== A0A287KSV7 Uncharacterized protein in Hordeum vulgare ==

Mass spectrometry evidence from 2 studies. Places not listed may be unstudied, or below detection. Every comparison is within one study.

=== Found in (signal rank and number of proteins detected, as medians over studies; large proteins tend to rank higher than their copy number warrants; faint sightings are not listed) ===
  root  no. 510 of 1900 (1 study)
  shoot  no. 840 of 1800 (1 study)
  root tip  no. 2500 of 3900 (1 study)

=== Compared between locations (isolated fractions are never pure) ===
  shoot vs root, untreated, in Hordeum vulgare: 2x lower (n=3)